== Cysteinyl-tRNA synthetase (CARS1), Canis lupus ==

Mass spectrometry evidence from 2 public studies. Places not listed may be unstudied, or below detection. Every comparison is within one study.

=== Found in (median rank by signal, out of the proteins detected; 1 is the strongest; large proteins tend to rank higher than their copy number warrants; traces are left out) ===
  endothelial colony-forming cells: #960 of 7200 (1 study)
  MDCK cells (Canis lupus familiaris with Influenza A virus): #680 of 1300 (1 study)
  SI-6 cells (Canis lupus familiaris with Influenza A virus): #840 of 1300 (1 study)